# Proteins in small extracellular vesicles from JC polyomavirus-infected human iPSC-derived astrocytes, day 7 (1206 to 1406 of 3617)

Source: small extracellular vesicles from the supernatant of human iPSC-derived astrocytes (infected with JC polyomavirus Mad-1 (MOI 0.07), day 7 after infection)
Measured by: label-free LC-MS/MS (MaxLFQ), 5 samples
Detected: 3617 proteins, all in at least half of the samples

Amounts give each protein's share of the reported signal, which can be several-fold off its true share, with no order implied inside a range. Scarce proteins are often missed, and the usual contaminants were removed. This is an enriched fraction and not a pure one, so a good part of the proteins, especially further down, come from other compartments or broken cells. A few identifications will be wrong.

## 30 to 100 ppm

| gene | accession | protein name | annotated in |
| --- | --- | --- | --- |
| ABCC1 | P33527 | Multidrug resistance-associated protein 1 | cell membrane and basolateral cell membrane |
| ABCC3 | O15438 | ATP-binding cassette sub-family C member 3 | basolateral cell membrane and basal cell membrane |
| ACAA2 | P42765 | 3-ketoacyl-CoA thiolase, mitochondrial | mitochondrion |
| ACTR1B | P42025 | Beta-centractin | cytoplasm and cytoskeleton |
| ADSL | P30566 | Adenylosuccinate lyase |  |
| ADSS2 | P30520 | Adenylosuccinate synthetase isozyme 2 | cytoplasm and mitochondrion |
| AKR1B1 | P15121 | Aldo-keto reductase family 1 member B1 | cytoplasm |
| AKR7A2 | O43488 | Aflatoxin B1 aldehyde reductase member 2 | mitochondrion and Golgi |
| ALPL | P05186 | Alkaline phosphatase, tissue-nonspecific isozyme | cell membrane and extracellular vesicle membrane |
| ALYREF | Q86V81 | THO complex subunit 4 | nucleus and cytoplasm |
| ANK2 | A0A5F9ZH30 | Ankyrin 2 |  |
| ANP32A | P39687 | Acidic leucine-rich nuclear phosphoprotein 32 family member A | nucleus and cytoplasm |
| AP1B1 | Q10567 | AP-1 complex subunit beta-1 | Golgi and cytoplasmic vesicle |
| AP3B1 | O00203 | AP-3 complex subunit beta-1 | cytoplasmic vesicle and clathrin-coated vesicle membrane |
| ARF6 | P62330 | ADP-ribosylation factor 6 | cytoplasm and cytosol |
| ARHGAP1 | Q07960 | Rho GTPase-activating protein 1 | cytoplasm |
| ARHGEF2 | Q92974 | Rho guanine nucleotide exchange factor 2 | cytoplasm and cytoskeleton |
| ARVCF | O00192 | Splicing regulator ARVCF | cell junction and adherens junction |
| ATP6V0D1 | P61421 | V-type proton ATPase subunit d 1 | membrane and lysosome |
| BCAP31 | P51572 | B-cell receptor-associated protein 31 | endoplasmic reticulum |
| BPGM | P07738 | Bisphosphoglycerate mutase |  |
| BROX | Q5VW32 | BRO1 domain-containing protein BROX | nucleus |
| BTF3L4 | Q96K17 | Transcription factor BTF3 homolog 4 |  |
| C1orf198 | Q9H425 | Uncharacterized protein C1orf198 | cytoplasm |
| CA2 | P00918 | Carbonic anhydrase 2 | cytoplasm and cell membrane |
| CAPS | Q13938 | Calcyphosin | cytoplasm |
| CARMIL1 | Q5VZK9 | F-actin-uncapping protein LRRC16A | cytoplasm and cytoskeleton |
| CBR3 | O75828 | Carbonyl reductase [NADPH] 3 | cytoplasm |
| CCDC22 | O60826 | Coiled-coil domain-containing protein 22 | endosome and cytoplasm |
| CCDC88A | Q3V6T2 | Girdin | cell membrane and cytoplasm |
| CD99L2 | Q8TCZ2 | CD99 antigen-like protein 2 | cell membrane and cell junction |
| CETN2 | P41208 | Centrin-2 | cytoplasm and cytoskeleton |
| CHMP4A | Q9BY43 | Charged multivesicular body protein 4a | cytoplasmic vesicle membrane and late endosome membrane |
| CIRBP | Q14011 | Cold-inducible RNA-binding protein | nucleus and nucleoplasm |
| CIT | O14578 | Citron Rho-interacting kinase | cytoplasm |
| CLIP1 | P30622 | CAP-Gly domain-containing linker protein 1 | cytoplasm and cytoskeleton |
| CNN3 | Q15417 | Calponin-3 |  |
| COL5A1 | P20908 | Collagen alpha-1(V) chain | secreted and extracellular space |
| COL6A1 | P12109 | Collagen alpha-1(VI) chain | secreted and extracellular space |
| COPS8 | Q99627 | COP9 signalosome complex subunit 8 | cytoplasm and nucleus |
| CORO1A | P31146 | Coronin-1A | cytoplasm and cytoskeleton |
| CORO7 | P57737 | Coronin-7 | Golgi and cytoplasmic vesicle |
| CRB2 | Q5IJ48 | Protein crumbs homolog 2 | apical cell membrane and cytoplasm |
| CSPG5 | O95196 | Chondroitin sulfate proteoglycan 5 | cell membrane and synaptic cell membrane |
| CTSB | P07858 | Cathepsin B | lysosome and melanosome |
| DARS1 | P14868 | Aspartate--tRNA ligase, cytoplasmic | cytoplasm and cytosol |
| DCLK1 | O15075 | Serine/threonine-protein kinase DCLK1 |  |
| DDT/DDTL | P30046 | D-dopachrome decarboxylase | cytoplasm |
| DDX46 | Q7L014 | Probable ATP-dependent RNA helicase DDX46 | nucleus and cajal body |
| DDX6 | P26196 | Probable ATP-dependent RNA helicase DDX6 | cytoplasm and p-body |
| DECR1 | Q16698 | 2,4-dienoyl-CoA reductase [(3E)-enoyl-CoA-producing], mitochondrial | mitochondrion |
| DENR | O43583 | Density-regulated protein | cytoplasm |
| DIAPH1 | O60610 | Protein diaphanous homolog 1 | cell membrane and cell projection |
| DNAJB11 | Q9UBS4 | DnaJ homolog subfamily B member 11 | endoplasmic reticulum |
| DTNA | Q9Y4J8 | Dystrobrevin alpha | cytoplasm and synapse |
| DUT | P33316 | Deoxyuridine 5'-triphosphate nucleotidohydrolase, mitochondrial | nucleus and mitochondrion |
| DYNC1LI1 | Q9Y6G9 | Cytoplasmic dynein 1 light intermediate chain 1 | cytoplasm and chromosome |
| EEF1A2 | Q05639 | Elongation factor 1-alpha 2 | endoplasmic reticulum |
| EIF3B | P55884 | Eukaryotic translation initiation factor 3 subunit B | cytoplasm and stress granule |
| EIF3E | P60228 | Eukaryotic translation initiation factor 3 subunit E | cytoplasm and nucleus |
| EIF4H | Q15056 | Eukaryotic translation initiation factor 4H | cytoplasm and perinuclear region |
| ELAVL1 | Q15717 | ELAV-like protein 1 | cytoplasm and nucleus |
| EPDR1 | Q9UM22 | Mammalian ependymin-related protein 1 | lysosome and secreted |
| EPHA4 | P54764 | Ephrin type-A receptor 4 | cell membrane and cell projection |
| EPHB4 | P54760 | Ephrin type-B receptor 4 | cell membrane |
| ERLIN1 | O75477 | Erlin-1 | endoplasmic reticulum |
| ERLIN2 | O94905 | Erlin-2 | endoplasmic reticulum |
| ETFA | P13804 | Electron transfer flavoprotein subunit alpha, mitochondrial | mitochondrion |
| EXOC7 | Q9UPT5 | Exocyst complex component 7 | cytoplasm and cytosol |
| FAM114A1 | Q8IWE2 | Protein NOXP20 | cytoplasm |
| FAM171A1 | Q5VUB5 | Protein FAM171A1 | cell membrane |
| FNBP1 | Q96RU3 | Formin-binding protein 1 | cytoplasm and cytoskeleton |
| FRMD5 | Q7Z6J6 | FERM domain-containing protein 5 | membrane and cell junction |
| FYN | P06241 | Tyrosine-protein kinase Fyn | cytoplasm and nucleus |
| FZD1 | Q9UP38 | Frizzled-1 | cell membrane |
| G3BP2 | Q9UN86 | Ras GTPase-activating protein-binding protein 2 | cytoplasm and stress granule |
| GBE1 | Q04446 | 1,4-alpha-glucan-branching enzyme |  |
| GFPT1 | Q06210 | Glutamine--fructose-6-phosphate aminotransferase [isomerizing] 1 |  |
| GIT1 | Q9Y2X7 | ARF GTPase-activating protein GIT1 | cytoplasm and synapse |
| GLIPR1 | P48060 | Glioma pathogenesis-related protein 1 | membrane |
| GMPS | P49915 | GMP synthase [glutamine-hydrolyzing] | cytoplasm and cytosol |
| GNG10 | P50151 | Guanine nucleotide-binding protein G(I)/G(S)/G(O) subunit gamma-10 | cell membrane |
| HADHA | P40939 | Trifunctional enzyme subunit alpha, mitochondrial | mitochondrion |
| HADHB | P55084 | Trifunctional enzyme subunit beta, mitochondrial | mitochondrion and endoplasmic reticulum |
| HAGH | Q16775 | Hydroxyacylglutathione hydrolase, mitochondrial | mitochondrion and cytoplasm |
| HDGF | P51858 | Hepatoma-derived growth factor | nucleus and cytoplasm |
| HEBP1 | Q9NRV9 | Heme-binding protein 1 | cytoplasm |
| HNRNPA0 | Q13151 | Heterogeneous nuclear ribonucleoprotein A0 | nucleus |
| HNRNPH3 | P31942 | Heterogeneous nuclear ribonucleoprotein H3 | nucleus |
| HNRNPUL1 | Q9BUJ2 | Heterogeneous nuclear ribonucleoprotein U-like protein 1 | nucleus |
| HRAS | P01112 | GTPase HRas | cell membrane and Golgi |
| HSD17B4 | P51659 | Peroxisomal multifunctional enzyme type 2 | peroxisome |
| HSP90AB2P | Q58FF8 | Putative heat shock protein HSP 90-beta 2 | cytoplasm |
| HSPA4L | O95757 | Heat shock 70 kDa protein 4L | cytoplasm and nucleus |
| IARS1 | P41252 | Isoleucine--tRNA ligase, cytoplasmic | cytoplasm and cytosol |
| IKBIP | Q70UQ0 | Inhibitor of nuclear factor kappa-B kinase-interacting protein | endoplasmic reticulum |
| ILVBL | A1L0T0 | 2-hydroxyacyl-CoA lyase 2 | endoplasmic reticulum |
| IRGQ | Q8WZA9 | Immunity-related GTPase family Q protein | lysosome and cytoplasmic vesicle |
| ISYNA1 | Q9NPH2 | Inositol-3-phosphate synthase 1 | cytoplasm |
| ITGA2 | P17301 | Integrin alpha-2 | membrane |
| JAK1 | P23458 | Tyrosine-protein kinase JAK1 | endomembrane system |
| KIDINS220 | Q9ULH0 | Kinase D-interacting substrate of 220 kDa | membrane and late endosome |
| KIF11 | P52732 | Kinesin-like protein KIF11 | cytoplasm and cytoskeleton |
| KIF26B | Q2KJY2 | Kinesin-like protein KIF26B | cytoplasm and cytoskeleton |
| L3HYPDH | Q96EM0 | Trans-3-hydroxy-L-proline dehydratase |  |
| LMCD1 | Q9NZU5 | LIM and cysteine-rich domains protein 1 | cytoplasm and nucleus |
| LPL | P06858 | Lipoprotein lipase | cell membrane and secreted |
| LRSAM1 | Q6UWE0 | E3 ubiquitin-protein ligase LRSAM1 | cytoplasm |
| M6PR | P20645 | Cation-dependent mannose-6-phosphate receptor | lysosome |
| MAN2B1 | O00754 | Lysosomal alpha-mannosidase | lysosome |
| MAP7D1 | Q3KQU3 | MAP7 domain-containing protein 1 | cytoplasm and cytoskeleton |
| MAPK3 | P27361 | Mitogen-activated protein kinase 3 | cytoplasm and nucleus |
| MCM5 | P33992 | DNA replication licensing factor MCM5 | nucleus and chromosome |
| MCM7 | P33993 | DNA replication licensing factor MCM7 | nucleus and chromosome |
| MCTS1/MCTS2 | Q9ULC4 | Malignant T-cell-amplified sequence 1 | cytoplasm |
| MICAL1 | Q8TDZ2 | [F-actin]-monooxygenase MICAL1 | cytoplasm and cytoskeleton |
| MINK1 | Q8N4C8 | Misshapen-like kinase 1 | cytoplasm and postsynaptic density |
| MMP14 | P50281 | Matrix metalloproteinase-14 | cell membrane and melanosome |
| MYO1E | Q12965 | Unconventional myosin-Ie | cytoplasm and cytoskeleton |
| MYO5A | Q9Y4I1 | Unconventional myosin-Va |  |
| NAMPT | P43490 | Nicotinamide phosphoribosyltransferase | nucleus and cytoplasm |
| NCALD | P61601 | Neurocalcin-delta |  |
| NCS1 | P62166 | Neuronal calcium sensor 1 | Golgi and postsynaptic density |
| NDNF | Q8TB73 | Protein NDNF | secreted |
| NDRG3 | Q9UGV2 | Protein NDRG3 |  |
| NECTIN3 | Q9NQS3 | Nectin-3 | cell membrane and postsynaptic cell membrane |
| NGFR | P08138 | Tumor necrosis factor receptor superfamily member 16 | cell membrane and cytoplasm |
| NOS1AP | O75052 | Carboxyl-terminal PDZ ligand of neuronal nitric oxide synthase protein | cell projection and filopodium |
| NPLOC4 | Q8TAT6 | Nuclear protein localization protein 4 homolog | cytoplasm and cytosol |
| NSDHL | Q15738 | Sterol-4-alpha-carboxylate 3-dehydrogenase, decarboxylating | endoplasmic reticulum and lipid droplet |
| NTRK3 | Q16288 | NT-3 growth factor receptor | membrane |
| OTUB1 | Q96FW1 | Ubiquitin thioesterase OTUB1 | cytoplasm |
| P4HA1 | P13674 | Prolyl 4-hydroxylase subunit alpha-1 | endoplasmic reticulum |
| PALS2 | Q9NZW5 | Protein PALS2 | membrane |
| PBDC1 | Q9BVG4 | Protein PBDC1 |  |
| PCBD1 | P61457 | Pterin-4-alpha-carbinolamine dehydratase | cytoplasm and nucleus |
| PCYT1A | P49585 | Choline-phosphate cytidylyltransferase A | cytoplasm and cytosol |
| PDXK | O00764 | Pyridoxal kinase | cytoplasm and cytosol |
| PEG10 | Q86TG7 | Retrotransposon-derived protein PEG10 | extracellular vesicle membrane and cytoplasm |
| PEPD | P12955 | Xaa-Pro dipeptidase |  |
| PGP | A6NDG6 | Glycerol-3-phosphate phosphatase |  |
| PHB1 | P35232 | Prohibitin 1 | mitochondrion and nucleus |
| PKN2 | Q16513 | Serine/threonine-protein kinase N2 | cytoplasm and nucleus |
| PLAUR | Q03405 | Urokinase plasminogen activator surface receptor | cell membrane and cell projection |
| PLCG1 | P19174 | 1-phosphatidylinositol 4,5-bisphosphate phosphodiesterase gamma-1 | cell projection and lamellipodium |
| PPP5C | P53041 | Serine/threonine-protein phosphatase 5 | nucleus and cytoplasm |
| PSMA4 | P25789 | Proteasome subunit alpha type-4 | cytoplasm and nucleus |
| PSMD13 | Q9UNM6 | 26S proteasome non-ATPase regulatory subunit 13 |  |
| PTPA | Q15257 | Serine/threonine-protein phosphatase 2A activator | cytoplasm and nucleus |
| PTPRF | P10586 | Receptor-type tyrosine-protein phosphatase F | membrane |
| PURB | Q96QR8 | Transcriptional regulator protein Pur-beta | nucleus |
| QDPR | P09417 | Dihydropteridine reductase |  |
| QKI | Q96PU8 | KH domain-containing RNA-binding protein QKI | nucleus and cytoplasm |
| RAB9A | P51151 | Ras-related protein Rab-9A | cell membrane and endoplasmic reticulum |
| RABGAP1 | Q9Y3P9 | Rab GTPase-activating protein 1 | cytoplasm and cytosol |
| RAD23B | P54727 | UV excision repair protein RAD23 homolog B | nucleus and cytoplasm |
| RAP2A | P10114 | Ras-related protein Rap-2a | midbody and cell projection |
| RAPH1 | Q70E73 | Ras-associated and pleckstrin homology domains-containing protein 1 | cell membrane and cell projection |
| RASA3 | Q14644 | Ras GTPase-activating protein 3 | cell membrane |
| RBBP4 | Q09028 | Histone-binding protein RBBP4 | nucleus and chromosome |
| RBM39 | Q14498 | RNA-binding protein 39 | nucleus |
| RBMX | P38159 | RNA-binding motif protein, X chromosome | nucleus |
| RCC2 | Q9P258 | Protein RCC2 | nucleus and nucleolus |
| RECK | O95980 | Reversion-inducing cysteine-rich protein with Kazal motifs | cell membrane |
| RHBDF1 | Q96CC6 | Inactive rhomboid protein 1 | endoplasmic reticulum and Golgi |
| ROCK1 | Q13464 | Rho-associated protein kinase 1 | cytoplasm and cytoskeleton |
| RPS28 | P62857 | Small ribosomal subunit protein eS28 | cytoplasm and cytosol |
| RRM1 | P23921 | Ribonucleoside-diphosphate reductase large subunit | cytoplasm |
| RTN3 | O95197 | Reticulon-3 | endoplasmic reticulum and Golgi |
| SEC16A | O15027 | Protein transport protein Sec16A | endoplasmic reticulum and Golgi |
| SLC16A2 | P36021 | Monocarboxylate transporter 8 | cell membrane and apical cell membrane |
| SLC1A3 | P43003 | Excitatory amino acid transporter 1 | cell membrane |
| SLC7A1 | P30825 | High affinity cationic amino acid transporter 1 | cell membrane |
| SLITRK6 | Q9H5Y7 | SLIT and NTRK-like protein 6 | cell membrane |
| SLK | Q9H2G2 | STE20-like serine/threonine-protein kinase | cytoplasm |
| SMC3 | Q9UQE7 | Structural maintenance of chromosomes protein 3 | nucleus and chromosome |
| SNX12 | Q9UMY4 | Sorting nexin-12 | membrane |
| SNX27 | Q96L92 | Sorting nexin-27 | early endosome membrane and cytoplasm |
| SPAG9 | O60271 | C-Jun-amino-terminal kinase-interacting protein 4 | cytoplasm and perinuclear region |
| SPCS2 | Q15005 | Signal peptidase complex subunit 2 | endoplasmic reticulum |
| SRPX2 | O60687 | Sushi repeat-containing protein SRPX2 | secreted and cytoplasm |
| SSRP1 | Q08945 | FACT complex subunit SSRP1 | nucleus and nucleolus |
| STAMBP | O95630 | STAM-binding protein | nucleus and membrane |
| STAT1 | P42224 | Signal transducer and activator of transcription 1-alpha/beta | cytoplasm and nucleus |
| STX2 | P32856 | Syntaxin-2 | membrane |
| SUGT1 | Q9Y2Z0 | Protein SGT1 homolog | cytoplasm and nucleus |
| TARDBP | Q13148 | TAR DNA-binding protein 43 | nucleus and cytoplasm |
| TGFB2 | P61812 | Transforming growth factor beta-2 proprotein | secreted and extracellular space |
| TIGAR | Q9NQ88 | Fructose-2,6-bisphosphatase TIGAR | cytoplasm and nucleus |
| TIMP2 | P16035 | Metalloproteinase inhibitor 2 | secreted |
| TIPRL | O75663 | TIP41-like protein | cytoplasm |
| TMEM43 | Q9BTV4 | Transmembrane protein 43 | endoplasmic reticulum and nucleus |
| TNPO1 | Q92973 | Transportin-1 | cytoplasm and nucleus |
| TNS3 | Q68CZ2 | Tensin-3 | cell junction and focal adhesion |
| TOM1 | O60784 | Target of Myb1 membrane trafficking protein | cytoplasm and endosome membrane |
| UBR4 | Q5T4S7 | E3 ubiquitin-protein ligase UBR4 | cytoplasm and cytoskeleton |
| UXS1 | Q8NBZ7 | UDP-glucuronic acid decarboxylase 1 | Golgi |
| VAMP5 | O95183 | Vesicle-associated membrane protein 5 | cell membrane and endomembrane system |
| WNT5B | Q9H1J7 | Protein Wnt-5b | secreted and extracellular space |
| WNT9A | O14904 | Protein Wnt-9a | secreted and extracellular space |
| YES1 | P07947 | Tyrosine-protein kinase Yes | cell membrane and cytoplasm |